**Poly(A) polymerase beta (Papolb), Mus musculus**

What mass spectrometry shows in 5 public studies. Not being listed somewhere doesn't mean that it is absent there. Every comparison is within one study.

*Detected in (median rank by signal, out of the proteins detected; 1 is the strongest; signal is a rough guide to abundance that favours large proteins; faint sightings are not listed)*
• colon (Mus musculus with Citrobacter rodentium) [rank 2200 of 4700 (1 study)]
• testis [rank 3200 of 8400 (1 study)]
• round spermatids [rank 3000 of 6100 (2 studies, 2800 to 3100)]

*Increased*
• C2C12 mouse myotubes; T-cadherin siRNA vs control siRNA: 1.6× (n=4)
• sorted male germ cells from mouse testis; round spermatids vs late diplotene spermatocytes: 1.8× (n=3)
• sorted male germ cells from mouse testis; early diplotene vs late pachytene spermatocytes: 3.1× (n=3)